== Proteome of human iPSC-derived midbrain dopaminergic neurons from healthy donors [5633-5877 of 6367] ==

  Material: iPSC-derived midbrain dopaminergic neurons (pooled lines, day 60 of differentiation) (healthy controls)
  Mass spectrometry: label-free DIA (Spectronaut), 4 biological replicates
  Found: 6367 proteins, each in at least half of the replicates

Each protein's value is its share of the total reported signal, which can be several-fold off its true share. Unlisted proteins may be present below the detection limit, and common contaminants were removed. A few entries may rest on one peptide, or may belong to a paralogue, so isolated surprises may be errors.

SESN3 (Sestrin-3): 6.6 ppm; UBAP2 (Ubiquitin-associated protein 2): 6.6 ppm; GAS1 (Growth arrest-specific protein 1): 6.6 ppm; MOB1B (MOB kinase activator 1B): 6.6 ppm; SMC4 (Structural maintenance of chromosomes protein 4): 6.6 ppm; SMIM8 (Small integral membrane protein 8): 6.6 ppm; IMPA2 (Inositol monophosphatase 2): 6.6 ppm; FBXL15 (F-box/LRR-repeat protein 15): 6.6 ppm; TSPAN14 (Tetraspanin-14): 6.6 ppm; ARID3A (AT-rich interactive domain-containing protein 3A): 6.6 ppm; TRIM22 (E3 ubiquitin-protein ligase TRIM22): 6.6 ppm; CYB561D2 (Transmembrane reductase CYB561D2): 6.6 ppm; GRK5 (G protein-coupled receptor kinase 5): 6.6 ppm.
FAT1 (Protocadherin Fat 1): 6.6 ppm; TRUB1 (Pseudouridylate synthase TRUB1): 6.5 ppm; ACSF3 (Malonate--CoA ligase ACSF3, mitochondrial): 6.5 ppm; MBTPS2 (Membrane-bound transcription factor site-2 protease): 6.5 ppm; AP1M2 (AP-1 complex subunit mu-2): 6.5 ppm; PPP2R1B (Serine/threonine-protein phosphatase 2A 65 kDa regulatory subunit A beta isoform): 6.5 ppm; ABL1 (Tyrosine-protein kinase ABL1): 6.5 ppm; REPS2 (RalBP1-associated Eps domain-containing protein 2): 6.5 ppm; LIN28B (Protein lin-28 homolog B): 6.5 ppm; NBN (Nibrin): 6.5 ppm; DPP4 (Dipeptidyl peptidase 4): 6.5 ppm; LTN1 (E3 ubiquitin-protein ligase listerin): 6.5 ppm; BLTP3B (Bridge-like lipid transfer protein family member 3B): 6.4 ppm.
WDR6 (tRNA (34-2'-O)-methyltransferase regulator WDR6): 6.4 ppm; BMI1 (Polycomb complex protein BMI-1): 6.4 ppm; FBXW11 (F-box/WD repeat-containing protein 11): 6.4 ppm; CILP2 (Cartilage intermediate layer protein 2): 6.4 ppm; EBF3 (Transcription factor COE3): 6.4 ppm; PHKA1 (Phosphorylase b kinase regulatory subunit alpha, skeletal muscle isoform): 6.4 ppm; PHYHD1 (Phytanoyl-CoA dioxygenase domain-containing protein 1): 6.4 ppm; ZGPAT (Zinc finger CCCH-type with G patch domain-containing protein): 6.4 ppm; TUB (Tubby protein homolog): 6.4 ppm; RBFOX2 (RNA binding protein fox-1 homolog 2): 6.4 ppm; GCC1 (GRIP and coiled-coil domain-containing protein 1): 6.4 ppm; PIK3R2 (Phosphatidylinositol 3-kinase regulatory subunit beta): 6.4 ppm; LGI2 (Leucine-rich repeat LGI family member 2): 6.4 ppm.
UNG (Uracil-DNA glycosylase): 6.4 ppm; SST (Somatostatin): 6.4 ppm; POU2F1 (POU domain, class 2, transcription factor 1): 6.3 ppm; PLEKHA2 (Pleckstrin homology domain-containing family A member 2): 6.3 ppm; MFSD8 (Major facilitator superfamily domain-containing protein 8): 6.3 ppm; FAS (Tumor necrosis factor receptor superfamily member 6): 6.3 ppm; TRIAP1 (TP53-regulated inhibitor of apoptosis 1): 6.3 ppm; RECQL5 (ATP-dependent DNA helicase Q5): 6.3 ppm; RPS6KB1 (Ribosomal protein S6 kinase beta-1): 6.3 ppm; BBS4 (BBSome complex member BBS4): 6.3 ppm; ZC3H4 (Zinc finger CCCH domain-containing protein 4): 6.3 ppm; TJP2 (Tight junction protein 2): 6.3 ppm; EXOSC1 (Exosome complex component CSL4): 6.3 ppm.
GTPBP3 (5-taurinomethyluridine-[tRNA] synthase subunit GTPB3, mitochondrial): 6.3 ppm; CP (Ceruloplasmin): 6.3 ppm; MBD2 (Methyl-CpG-binding domain protein 2): 6.3 ppm; ALG1 (Chitobiosyldiphosphodolichol beta-mannosyltransferase): 6.3 ppm; QPCTL (Glutaminyl-peptide cyclotransferase-like protein): 6.3 ppm; NOTCH3 (Neurogenic locus notch homolog protein 3): 6.3 ppm; TATDN3 (Deoxyribonuclease TATDN3): 6.3 ppm; INTS8 (Integrator complex subunit 8): 6.2 ppm; CASP7 (Caspase-7): 6.2 ppm; MRRF (Ribosome-recycling factor, mitochondrial): 6.2 ppm; SLC1A3 (Excitatory amino acid transporter 1): 6.2 ppm; DAGLB (Diacylglycerol lipase-beta): 6.2 ppm; SPINDOC (Spindlin interactor and repressor of chromatin-binding protein): 6.2 ppm.
KLHL9/KLHL13 (Kelch-like protein 9): 6.2 ppm; ROR1 (Inactive tyrosine-protein kinase transmembrane receptor ROR1): 6.2 ppm; NIP7 (60S ribosome subunit biogenesis protein NIP7 homolog): 6.2 ppm; FAM53C (Protein FAM53C): 6.2 ppm; DYRK1A (Dual specificity tyrosine-phosphorylation-regulated kinase 1A): 6.2 ppm; CSNK1G1 (Casein kinase I isoform gamma-1): 6.2 ppm; INTS1 (Integrator complex subunit 1): 6.2 ppm; PUS7 (Pseudouridylate synthase 7 homolog): 6.2 ppm; PAFAH2 (Platelet-activating factor acetylhydrolase 2, cytoplasmic): 6.2 ppm; GTF3C5 (General transcription factor 3C polypeptide 5): 6.2 ppm; VSTM2L (V-set and transmembrane domain-containing protein 2-like protein): 6.2 ppm; NDUFAF6 (NADH dehydrogenase (ubiquinone) complex I, assembly factor 6): 6.1 ppm; GLCE (D-glucuronyl C5-epimerase): 6.1 ppm.
FPGT (Fucose-1-phosphate guanylyltransferase): 6.1 ppm; PHYHIP (Phytanoyl-CoA hydroxylase-interacting protein): 6.1 ppm; ARHGEF17 (Rho guanine nucleotide exchange factor 17): 6.1 ppm; GPT2 (Alanine aminotransferase 2): 6.1 ppm; DDI1 (Protein DDI1 homolog 1): 6.1 ppm; MED23 (Mediator of RNA polymerase II transcription subunit 23): 6.1 ppm; CIC (Protein capicua homolog): 6.1 ppm; LRRC8D (Volume-regulated anion channel subunit LRRC8D): 6.1 ppm; UBE2E2 (Ubiquitin-conjugating enzyme E2 E2): 6.1 ppm; TMEM38B (Trimeric intracellular cation channel type B): 6.1 ppm; TBC1D10A (TBC1 domain family member 10A): 6 ppm; THOC1 (THO complex subunit 1): 6 ppm; H2BC20P/H2BC19P (Putative histone H2B type 2-C): 6 ppm.
VTCN1 (V-set domain-containing T-cell activation inhibitor 1): 6 ppm; RNF31 (E3 ubiquitin-protein ligase RNF31): 6 ppm; DNMT3A (DNA (cytosine-5)-methyltransferase 3A): 6 ppm; TRIM65 (E3 ubiquitin-protein ligase TRIM65): 6 ppm; ITGA7 (Integrin alpha-7): 6 ppm; FHOD3 (FH1/FH2 domain-containing protein 3): 6 ppm; SLC27A3 (Long-chain fatty acid transport protein 3): 6 ppm; PAPPA2 (Pappalysin-2): 6 ppm; RUNX2 (Runt-related transcription factor 2): 5.9 ppm; PTPRG (Receptor-type tyrosine-protein phosphatase gamma): 5.9 ppm; NUP188 (Nucleoporin NUP188): 5.9 ppm; STRADA (STE20-related kinase adapter protein alpha): 5.9 ppm; CACHD1 (VWFA and cache domain-containing protein 1): 5.9 ppm.
OSBPL6 (Oxysterol-binding protein-related protein 6): 5.9 ppm; ATP11B (Phospholipid-transporting ATPase IF): 5.9 ppm; TFIP11 (Tuftelin-interacting protein 11): 5.9 ppm; ARAF (Serine/threonine-protein kinase A-Raf): 5.9 ppm; TRMT6 (tRNA (adenine(58)-N(1))-methyltransferase non-catalytic subunit TRM6): 5.9 ppm; RPUSD2 (Pseudouridylate synthase RPUSD2): 5.9 ppm; WDFY3 (WD repeat and FYVE domain-containing protein 3): 5.9 ppm; CALHM5 (Calcium homeostasis modulator protein 5): 5.9 ppm; MED1 (Mediator of RNA polymerase II transcription subunit 1): 5.8 ppm; CHD1L (Chromodomain-helicase-DNA-binding protein 1-like): 5.8 ppm; CHTOP (Chromatin target of PRMT1 protein): 5.8 ppm; CA3 (Carbonic anhydrase 3): 5.8 ppm; TLE3 (Transducin-like enhancer protein 3): 5.8 ppm.
ABHD4 ((Lyso)-N-acylphosphatidylethanolamine lipase): 5.8 ppm; GUF1 (Translation factor GUF1, mitochondrial): 5.8 ppm; SCUBE3 (Signal peptide, CUB and EGF-like domain-containing protein 3): 5.8 ppm; EXT2 (Exostosin-2): 5.8 ppm; RETREG1 (Reticulophagy regulator 1): 5.8 ppm; NR2C2AP (Nuclear receptor 2C2-associated protein): 5.8 ppm; MICALL1 (MICAL-like protein 1): 5.8 ppm; MPDZ (Multiple PDZ domain protein): 5.8 ppm; ARMC9 (LisH domain-containing protein ARMC9): 5.8 ppm; MAST1 (Microtubule-associated serine/threonine-protein kinase 1): 5.8 ppm; ATM (Serine-protein kinase ATM): 5.8 ppm; MYL9 (Myosin regulatory light polypeptide 9): 5.7 ppm; TLE5 (TLE family member 5): 5.7 ppm.
TERF2 (Telomeric repeat-binding factor 2): 5.7 ppm; R3HCC1 (R3H and coiled-coil domain-containing protein 1): 5.7 ppm; ANKRD13D (Ankyrin repeat domain-containing protein 13D): 5.7 ppm; CELSR2 (Cadherin EGF LAG seven-pass G-type receptor 2): 5.7 ppm; MTARC2 (Mitochondrial amidoxime reducing component 2): 5.7 ppm; SIRPA (Tyrosine-protein phosphatase non-receptor type substrate 1): 5.7 ppm; BCAS3 (BCAS3 microtubule associated cell migration factor): 5.7 ppm; EXOSC10 (Exosome complex component 10): 5.7 ppm; CTR9 (RNA polymerase-associated protein CTR9 homolog): 5.7 ppm; ABCA8 (ABC-type organic anion transporter ABCA8): 5.7 ppm; DAXX (Death domain-associated protein 6): 5.7 ppm; STK32C (Serine/threonine-protein kinase 32C): 5.7 ppm; DOP1B (Protein DOP1B): 5.6 ppm.
MRPS34 (Small ribosomal subunit protein mS34): 5.6 ppm; SHC2 (SHC-transforming protein 2): 5.6 ppm; ST6GALNAC5 (Alpha-N-acetylgalactosaminide alpha-2,6-sialyltransferase 5): 5.6 ppm; SETMAR (Histone-lysine N-methyltransferase SETMAR): 5.6 ppm; PANK2/PANK3 (Pantothenate kinase 2, mitochondrial): 5.6 ppm; WSB2 (WD repeat and SOCS box-containing protein 2): 5.6 ppm; NFKB2 (Nuclear factor NF-kappa-B p100 subunit): 5.6 ppm; GTF2H2/GTF2H2C (General transcription factor IIH subunit 2): 5.6 ppm; TPGS1 (Tubulin polyglutamylase complex subunit 1): 5.6 ppm; PCDHGC4 (Protocadherin gamma-C4): 5.6 ppm; MPP3 (MAGUK p55 subfamily member 3): 5.6 ppm; MCUR1 (Mitochondrial calcium uniporter regulator 1): 5.6 ppm; THEM4 (Acyl-coenzyme A thioesterase THEM4): 5.6 ppm.
PPP1R3F (Protein phosphatase 1 regulatory subunit 3F): 5.5 ppm; OSBPL10 (Oxysterol-binding protein-related protein 10): 5.5 ppm; ARRB2 (Beta-arrestin-2): 5.5 ppm; TTC27 (Tetratricopeptide repeat protein 27): 5.5 ppm; KDM3B (Lysine-specific demethylase 3B): 5.5 ppm; SPG11 (Spatacsin): 5.5 ppm; STXBP2 (Syntaxin-binding protein 2): 5.5 ppm; HDAC3 (Histone deacetylase 3): 5.5 ppm; PRKG1 (cGMP-dependent protein kinase 1): 5.5 ppm; RHPN2 (Rhophilin-2): 5.5 ppm; CLDN6 (Claudin-6): 5.5 ppm; MON1B (Vacuolar fusion protein MON1 homolog B): 5.5 ppm; NUDT12 (NAD-capped RNA hydrolase NUDT12): 5.5 ppm.
PAN2 (PAN2-PAN3 deadenylation complex catalytic subunit PAN2): 5.5 ppm; KIAA1549 (UPF0606 protein KIAA1549): 5.5 ppm; PTPRD (Receptor-type tyrosine-protein phosphatase delta): 5.5 ppm; IPO13 (Importin-13): 5.5 ppm; NDFIP2 (NEDD4 family-interacting protein 2): 5.5 ppm; RSL1D1 (Ribosomal L1 domain-containing protein 1): 5.4 ppm; EHD2 (EH domain-containing protein 2): 5.4 ppm; AMER2 (APC membrane recruitment protein 2): 5.4 ppm; SFN (14-3-3 protein sigma): 5.4 ppm; INTS14 (Integrator complex subunit 14): 5.4 ppm; TMTC2 (Protein O-mannosyl-transferase TMTC2): 5.4 ppm; METTL13 (eEF1A lysine and N-terminal methyltransferase): 5.4 ppm; SMAD1 (Mothers against decapentaplegic homolog 1): 5.4 ppm.
TEAD1/TEAD3 (Transcriptional enhancer factor TEF-1): 5.4 ppm; TTC9B (Tetratricopeptide repeat protein 9B): 5.4 ppm; PRPF38B (Pre-mRNA-splicing factor 38B): 5.4 ppm; SCARF2 (Scavenger receptor class F member 2): 5.3 ppm; SLC19A1 (Reduced folate transporter): 5.3 ppm; AMT (Aminomethyltransferase, mitochondrial): 5.3 ppm; ARHGEF16 (Rho guanine nucleotide exchange factor 16): 5.3 ppm; COLGALT2 (Procollagen galactosyltransferase 2): 5.3 ppm; NRIP3 (Nuclear receptor-interacting protein 3): 5.3 ppm; EARS2 (Nondiscriminating glutamyl-tRNA synthetase EARS2, mitochondrial): 5.3 ppm; FAM234B (Protein FAM234B): 5.3 ppm; C5orf22 (UPF0489 protein C5orf22): 5.3 ppm; SBF2 (Myotubularin-related protein 13): 5.3 ppm.
GHDC (GH3 domain-containing protein): 5.3 ppm; IRF9 (Interferon regulatory factor 9): 5.3 ppm; LTBP3 (Latent-transforming growth factor beta-binding protein 3): 5.3 ppm; HEATR3 (HEAT repeat-containing protein 3): 5.3 ppm; ARHGEF10 (Rho guanine nucleotide exchange factor 10): 5.3 ppm; SP100 (Nuclear autoantigen Sp-100): 5.3 ppm; UBE2Q1 (Ubiquitin-conjugating enzyme E2 Q1): 5.3 ppm; TRPT1 (tRNA 2'-phosphotransferase 1): 5.3 ppm; SNX13 (Sorting nexin-13): 5.2 ppm; PEX3 (Peroxisomal biogenesis factor 3): 5.2 ppm; KCTD21 (BTB/POZ domain-containing protein KCTD21): 5.2 ppm; DNMT1 (DNA (cytosine-5)-methyltransferase 1): 5.2 ppm; PSMC3IP (Homologous-pairing protein 2 homolog): 5.2 ppm.
ULK3 (Serine/threonine-protein kinase ULK3): 5.2 ppm; TGFB3 (Transforming growth factor beta-3 proprotein): 5.2 ppm; SMARCAL1 (SWI/SNF-related matrix-associated actin-dependent regulator of chromatin subfamily A-like protein 1): 5.2 ppm; NUDT4 (Diphosphoinositol polyphosphate phosphohydrolase 2): 5.2 ppm; MAP2K3 (Dual specificity mitogen-activated protein kinase kinase 3): 5.2 ppm; RASSF2 (Ras association domain-containing protein 2): 5.1 ppm; PLA2G12A (Group XIIA secretory phospholipase A2): 5.1 ppm; CMTR2 (Cap-specific mRNA (nucleoside-2'-O-)-methyltransferase 2): 5.1 ppm; IGFBP6 (Insulin-like growth factor-binding protein 6): 5.1 ppm; MAN2A2 (Alpha-mannosidase 2x): 5.1 ppm; SLC25A23 (Mitochondrial adenyl nucleotide antiporter SLC25A23): 5.1 ppm; TRIM67 (Tripartite motif-containing protein 67): 5.1 ppm; PTPN2 (Tyrosine-protein phosphatase non-receptor type 2): 5.1 ppm.
ITGB8 (Integrin beta-8): 5 ppm; LRFN3/LRFN1 (Leucine-rich repeat and fibronectin type-III domain-containing protein 3): 5 ppm; SYNE3 (Nesprin-3): 5 ppm; RIMS1 (Regulating synaptic membrane exocytosis protein 1): 5 ppm; ERAP2 (Endoplasmic reticulum aminopeptidase 2): 5 ppm; TRAPPC12 (Trafficking protein particle complex subunit 12): 5 ppm; CLIP3 (CAP-Gly domain-containing linker protein 3): 5 ppm; NFXL1 (NF-X1-type zinc finger protein NFXL1): 5 ppm; ZNF598 (E3 ubiquitin-protein ligase ZNF598): 5 ppm; QSOX1 (Sulfhydryl oxidase 1): 5 ppm; ANKRD13A (Ankyrin repeat domain-containing protein 13A): 4.9 ppm; RPF2 (Ribosome production factor 2 homolog): 4.9 ppm; GALNT12 (Polypeptide N-acetylgalactosaminyltransferase 12): 4.9 ppm.
EPHA7 (Ephrin type-A receptor 7): 4.9 ppm; RPS6KC1 (Ribosomal protein S6 kinase delta-1): 4.9 ppm; RCHY1 (RING finger and CHY zinc finger domain-containing protein 1): 4.9 ppm; CASP1 (Caspase-1): 4.9 ppm; DHX57 (Putative ATP-dependent RNA helicase DHX57): 4.9 ppm; C2orf76 (UPF0538 protein C2orf76): 4.9 ppm; VWA3A (von Willebrand factor A domain-containing protein 3A): 4.9 ppm; PPP2R5A (Serine/threonine-protein phosphatase 2A 56 kDa regulatory subunit alpha isoform): 4.8 ppm; CTSK (Cathepsin K): 4.8 ppm; MOAP1 (Modulator of apoptosis 1): 4.8 ppm; CRYGC/CRYGB/CRYGA (Gamma-crystallin C): 4.8 ppm.